**Equus caballus THTPA Thiamine-triphosphatase**

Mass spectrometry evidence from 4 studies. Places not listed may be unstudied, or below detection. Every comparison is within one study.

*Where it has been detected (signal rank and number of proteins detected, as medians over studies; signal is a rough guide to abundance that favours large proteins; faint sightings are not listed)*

- left ventricle [rank 1500 of 4500 (1 study)]
- right ventricle [rank 1500 of 4600 (1 study)]
- left atrium [rank 1700 of 3500 (2 studies, 1600 to 1700)]
- right atrium [rank 1800 of 3900 (2 studies, 1600 to 2000)]
- superficial digital flexor tendon [rank 2400 of 4600 (1 study)]
- common digital extensor tendon [rank 2300 of 3800 (1 study)]
- deep digital flexor tendon [rank 2500 of 3900 (1 study)]